yhcO, Uncharacterized protein YhcO, Escherichia coli

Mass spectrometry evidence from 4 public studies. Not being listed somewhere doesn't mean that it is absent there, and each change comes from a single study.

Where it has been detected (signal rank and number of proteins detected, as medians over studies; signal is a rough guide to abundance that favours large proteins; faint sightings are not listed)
- biofilm | no. 1000 of 2400 (1 study)
- cultured cells | no. 1200 of 2500 (3 studies, 470 to 1700)

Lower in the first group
- TMN vs water control — biofilms of Escherichia coli strain Ec223 — 1.9-fold (n=4)
- hfq deletion vs wild type — Escherichia coli K-12 MG1655 cells grown in Gutnick minimal medium and nitrogen-starved for 24 h — 5.8-fold (n=3)